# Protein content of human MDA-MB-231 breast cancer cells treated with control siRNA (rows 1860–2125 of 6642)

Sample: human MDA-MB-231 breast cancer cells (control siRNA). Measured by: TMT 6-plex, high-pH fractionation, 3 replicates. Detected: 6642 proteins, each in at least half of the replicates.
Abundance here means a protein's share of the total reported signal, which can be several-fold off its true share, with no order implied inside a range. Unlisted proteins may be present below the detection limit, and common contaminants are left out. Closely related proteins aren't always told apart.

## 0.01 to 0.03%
Alanine--tRNA ligase, mitochondrial (AARS2); Iron-sulfur clusters transporter ABCB7, mitochondrial (ABCB7); Multidrug resistance-associated protein 1 (ABCC1); Peroxisomal acyl-coenzyme A oxidase 1 (ACOX1); Actin-related protein 10 (ACTR10); Activity-dependent neuroprotector homeobox protein (ADNP); ADP-ribosylhydrolase ARH3 (ADPRS); Glycogen debranching enzyme (AGL); Aldo-keto reductase family 1 member A1 (AKR1A1); RAC-alpha serine/threonine-protein kinase (AKT1); DCC-interacting protein 13-alpha (APPL1); ADP-ribosylation factor 6 (ARF6); Arginine and glutamate-rich protein 1 (ARGLU1); Rho GTPase-activating protein 17 (ARHGAP17); PRA1 family protein 3 (ARL6IP5); Activating signal cointegrator 1 complex subunit 3 (ASCC3); Endoplasmic reticulum transmembrane helix translocase (ATP13A1); Calcium-transporting ATPase type 2C member 1 (ATP2C1); V-type proton ATPase subunit d 1 (ATP6V0D1); Branched-chain-amino-acid aminotransferase, mitochondrial (BCAT2); BRO1 domain-containing protein BROX (BROX); TATA-binding protein-associated factor 172 (BTAF1); UPF0696 protein C11orf68 (C11orf68); Calcium-binding and coiled-coil domain-containing protein 2 (CALCOCO2); Calmodulin-regulated spectrin-associated protein 2 (CAMSAP2); Caspase-8 (CASP8).
Caveolae-associated protein 3 (CAVIN3); CCN family member 1 (CCN1); G2/mitotic-specific cyclin-B1 (CCNB1); HLA class II histocompatibility antigen gamma chain (CD74); CDK5 regulatory subunit-associated protein 3 (CDK5RAP3); Charged multivesicular body protein 5 (CHMP5); Chloride intracellular channel protein 6 (CLIC6); Methylosome subunit pICln (CLNS1A); Mitochondrial disaggregase (CLPB); COP9 signalosome complex subunit 5 (COPS5); Cleavage and polyadenylation specificity factor subunit 1 (CPSF1); Casein kinase II subunit alpha' (CSNK2A2); cTAGE family member 5 (CTAGE5); C-terminal-binding protein 1 (CTBP1); Cullin-4A (CUL4A); NADH-cytochrome b5 reductase 1 (CYB5R1); DAZ-associated protein 1 (DAZAP1); Deoxycytidylate deaminase (DCTD); Probable ATP-dependent RNA helicase DDX20 (DDX20); Dimethyladenosine transferase (DIMT1); DnaJ homolog subfamily C member 2 (DNAJC2); Aspartyl aminopeptidase (DNPEP); Dolichol-phosphate mannosyltransferase subunit 1 (DPM1); Enoyl-CoA delta isomerase 1, mitochondrial (ECI1); Enolase-phosphatase E1 (ENOPH1); Ectopic P granules protein 5 homolog (EPG5).
Exocyst complex component 7 (EXOC7); Exosome complex component RRP4 (EXOSC2); Exosome complex component RRP42 (EXOSC7); Exosome complex component RRP45 (EXOSC9); FHF complex subunit HOOK interacting protein 2A (FHIP2A); Fos-related antigen 1 (FOSL1); Guanylate-binding protein 2 (GBP2); Growth hormone-inducible transmembrane protein (GHITM); GRB10-interacting GYF protein 2 (GIGYF2); Beta-galactosidase (GLB1); Guanine nucleotide-binding protein G(i) subunit alpha-3 (GNAI3); Guanine nucleotide-binding protein-like 3-like protein (GNL3L); Golgin subfamily A member 2 (GOLGA2); G-patch domain and KOW motifs-containing protein (GPKOW); COP9 signalosome complex subunit 1 (GPS1); Glutathione S-transferase kappa 1 (GSTK1); Glycogen [starch] synthase, muscle (GYS1); Heme-binding protein 1 (HEBP1); HLA class II histocompatibility antigen, DRB1 beta chain (HLA-DRB1); GTPase HRas (HRAS); Interferon-induced protein with tetratricopeptide repeats 3 (IFIT3); Insulin-like growth factor 2 mRNA-binding protein 2 (IGF2BP2); Importin-8 (IPO8); Immunity-related GTPase family Q protein (IRGQ); Inosine triphosphate pyrophosphatase (ITPA); Kinesin-like protein KIF15 (KIF15).
Kinesin-like protein KIF1C (KIF1C); Lysosome-associated membrane glycoprotein 2 (LAMP2); Leucine--tRNA ligase, mitochondrial (LARS2); Microtubule-associated protein 1S (MAP1S); Muscleblind-like protein 1 (MBNL1); Microfibrillar-associated protein 1 (MFAP1); Macrophage migration inhibitory factor (MIF); DNA mismatch repair protein Mlh1 (MLH1); 3-mercaptopyruvate sulfurtransferase (MPST); Large ribosomal subunit protein uL11m (MRPL11); Small ribosomal subunit protein mS31 (MRPS31); Poly(A) RNA polymerase, mitochondrial (MTPAP); Nuclear receptor coactivator 5 (NCOA5); Nucleoporin NDC1 (NDC1); Protein NDRG1 (NDRG1); NADH dehydrogenase [ubiquinone] 1 alpha subcomplex subunit 9, mitochondrial (NDUFA9); Nuclear factor NF-kappa-B p105 subunit (NFKB1); Epididymal secretory protein E1 (NPC2); Cytosolic purine 5'-nucleotidase (NT5C2); Cytosolic 5'-nucleotidase 3A (NT5C3A); 5'-nucleotidase domain-containing protein 3 (NT5DC3); Kinetochore protein Nuf2 (NUF2); Nuclear pore complex protein Nup50 (NUP50); Nuclear transport factor 2 (NUTF2); RNA polymerase II-associated factor 1 homolog (PAF1); Serine/threonine-protein kinase PAK 4 (PAK4).
Protein PAT1 homolog 1 (PATL1); Protein polybromo-1 (PBRM1); Pericentriolar material 1 protein (PCM1); PDZ and LIM domain protein 4 (PDLIM4); Peroxisomal biogenesis factor 19 (PEX19); Membrane-associated progesterone receptor component 2 (PGRMC2); GPI-anchor transamidase component PIGT (PIGT); Serine/threonine-protein kinase N1 (PKN1); Pleiotropic regulator 1 (PLRG1); Plastin-1 (PLS1); Mitochondrial-processing peptidase subunit alpha (PMPCA); Patatin-like phospholipase domain-containing protein 6 (PNPLA6); DNA polymerase epsilon subunit 3 (POLE3); DNA-directed RNA polymerase III subunit RPC1 (POLR3A); POTE ankyrin domain family member J (POTEJ); Liprin-beta-1 (PPFIBP1); Neurabin-2 (PPP1R9B); Serine/threonine-protein phosphatase 6 catalytic subunit (PPP6C); Protein kinase C iota type (PRKCI); Ribose-phosphate pyrophosphokinase 2 (PRPS2); 26S proteasome non-ATPase regulatory subunit 9 (PSMD9); Proteasome activator complex subunit 4 (PSME4); Proteasome assembly chaperone 2 (PSMG2); Prostaglandin reductase 1 (PTGR1); Pumilio homolog 1 (PUM1); Transcriptional regulator protein Pur-beta (PURB).
Queuosine 5'-phosphate N-glycosylase/hydrolase (QNG1); Geranylgeranyl transferase type-2 subunit alpha (RABGGTA); Rac GTPase-activating protein 1 (RACGAP1); Double-strand-break repair protein rad21 homolog (RAD21); Ran-binding protein 3 (RANBP3); RNA-binding protein 3 (RBM3); RNA-binding protein 4B (RBM4B); RNA-binding protein 8A (RBM8A); Transcription factor p65 (RELA); Raftlin (RFTN1); Rho family-interacting cell polarization regulator 1 (RIPOR1); mRNA cap guanine-N(7) methyltransferase (RNMT); Large ribosomal subunit protein eL37 (RPL37); Large ribosomal subunit protein P1 (RPLP1); Regulation of nuclear pre-mRNA domain-containing protein 2 (RPRD2); Ras suppressor protein 1 (RSU1); Protein SAAL1 (SAAL1); Protein transport protein Sec24B (SEC24B); Septin 10, isoform CRA_c (SEPT10); Plasminogen activator inhibitor 1 (SERPINE1); Actin-histidine N-methyltransferase (SETD3); Long-chain fatty acid transport protein 4 (SLC27A4); Large neutral amino acids transporter small subunit 1 (SLC7A5); SWI/SNF complex subunit SMARCC1 (SMARCC1); Sphingomyelin phosphodiesterase 4 (SMPD4); U5 small nuclear ribonucleoprotein 40 kDa protein (SNRNP40).
Small nuclear ribonucleoprotein Sm D3 (SNRPD3); Small nuclear ribonucleoprotein E (SNRPE); Sorting nexin-3 (SNX3); Sorting nexin-5 (SNX5); Sorting nexin-8 (SNX8); Signal peptidase complex subunit 3 (SPCS3); Cytospin-A (SPECC1L); Serine palmitoyltransferase 1 (SPTLC1); Sulfide:quinone oxidoreductase, mitochondrial (SQOR); SLIT-ROBO Rho GTPase-activating protein 2 (SRGAP2); E3 ubiquitin-protein ligase CHIP (STUB1); Syntaxin-binding protein 1 (STXBP1); Syntaxin-binding protein 2 (STXBP2); SURP and G-patch domain-containing protein 2 (SUGP2); Small ubiquitin-related modifier 2 (SUMO2); Surfeit locus protein 6 (SURF6); Nesprin-2 (SYNE2); Antigen peptide transporter 1 (TAP1); THO complex subunit 1 (THOC1); Thymocyte nuclear protein 1 (THYN1); Mitochondrial import inner membrane translocase subunit TIM50 (TIMM50); Talin-2 (TLN2); Mitochondrial import receptor subunit TOM22 homolog (TOMM22); Torsin-1A-interacting protein 2 (TOR1AIP2); Trafficking protein particle complex subunit 3 (TRAPPC3); Gamma-tubulin complex component 3 (TUBGCP3).
Thioredoxin domain-containing protein 9 (TXNDC9); Ubiquitin-conjugating enzyme E2 T (UBE2T); Ubiquitin-conjugating enzyme E2 Z (UBE2Z); E3 ubiquitin-protein ligase UBR2 (UBR2); UBX domain-containing protein 4 (UBXN4); U3 small nucleolar RNA-associated protein 6 homolog (UTP6); Protein VAC14 homolog (VAC14); Vesicle-associated membrane protein 3 (VAMP3); Guanine nucleotide exchange factor VAV2 (VAV2); Protein virilizer homolog (VIRMA); Vacuolar protein sorting-associated protein 45 (VPS45); WD repeat-containing protein 62 (WDR62); ATPase WRNIP1 (WRNIP1); Transcriptional coactivator YAP1 (YAP1); Tyrosine-protein kinase Yes (YES1); 3'-5' RNA helicase YTHDC2 (YTHDC2).

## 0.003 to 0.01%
Acetoacetyl-CoA synthetase (AACS); Protein AAR2 homolog (AAR2); GTP:AMP phosphotransferase AK3, mitochondrial (AK3); Alpha-1,3/1,6-mannosyltransferase ALG2 (ALG2); Bromodomain-containing protein 4 (BRD4); Protein BUD31 homolog (BUD31); Complement C3 (C3); Coiled-coil and C2 domain-containing protein 1B (CC2D1B); Tetraspanin (CD9); Translation initiation factor eIF2 assembly protein (CDC123); Serine/threonine-protein kinase MRCK alpha (CDC42BPA); Borealin (CDCA8); Cyclin-dependent kinase 12 (CDK12); ATP-dependent Clp protease proteolytic subunit, mitochondrial (CLPP); Casein kinase I isoform alpha (CSNK1A1); ATP-dependent DNA/RNA helicase DHX36 (DHX36); Deoxynucleotidyltransferase terminal-interacting protein 2 (DNTTIP2); Dynein light chain 1, cytoplasmic (DYNLL1); Pre-mRNA 3'-end-processing factor FIP1 (FIP1L1); Formin-like protein 2 (FMNL2); UDP-glucose 4-epimerase (GALE); H/ACA ribonucleoprotein complex subunit 1 (GAR1).
Guanine nucleotide-binding protein subunit alpha-13 (GNA13); Golgi phosphoprotein 3 (GOLPH3); Histone deacetylase 2 (HDAC2); E3 ISG15--protein ligase HERC5 (HERC5); Integrin-linked kinase-associated serine/threonine phosphatase 2C (ILKAP); 2-hydroxyacyl-CoA lyase 2 (ILVBL); Isochorismatase domain-containing protein 1 (ISOC1); Pre-mRNA-splicing factor ISY1 homolog (ISY1); WASH complex subunit 7 (KIAA1033); Laminin subunit gamma-1 (LAMC1); Lysosome-associated membrane glycoprotein 1 (LAMP1); U6 snRNA-associated Sm-like protein LSm6 (LSM6); Putative RNA-binding protein Luc7-like 1 (LUC7L); Small ribosomal subunit protein uS5m (MRPS5); NAD kinase 2, mitochondrial (NADK2); Nicastrin (NCSTN); Neudesin (NENF); Nucleolar MIF4G domain-containing protein 1 (NOM1); Prolyl 4-hydroxylase subunit alpha-2 (P4HA2); p21-activated protein kinase-interacting protein 1 (PAK1IP1); PEST proteolytic signal-containing nuclear protein (PCNP); Phosducin-like protein 3 (PDCL3).
Pyridoxal kinase (PDXK); Membrane-associated progesterone receptor component 1 (PGRMC1); Putative phospholipase B-like 2 (PLBD2); Polymerase delta-interacting protein 2 (POLDIP2); Protein kinase C delta type (PRKCD); 26S proteasome non-ATPase regulatory subunit 10 (PSMD10); RNA-binding protein 10 (RBM10); RNA-binding protein 12B (RBM12B); Pre-mRNA-splicing factor RBM22 (RBM22); Rho-related GTP-binding protein RhoC (RHOC); Regulation of nuclear pre-mRNA domain-containing protein 1A (RPRD1A); Regulation of nuclear pre-mRNA domain-containing protein 1B (RPRD1B); Shootin-1 (SHTN1); Mitochondrial dicarboxylate carrier (SLC25A10); Serine/arginine-rich splicing factor 5 (SRSF5); Serine/threonine-protein kinase TAO3 (TAOK3); TBC1 domain family member 15 (TBC1D15); TBC1 domain family member 9B (TBC1D9B); Tubulin-specific chaperone C (TBCC); THO complex subunit 5 (THOC5); TIR domain-containing adapter molecule 2 (TICAM2); Transformation/transcription domain-associated protein (TRRAP).
Tubulin gamma-1 chain (TUBG1); Zinc finger CCCH domain-containing protein 14 (ZC3H14).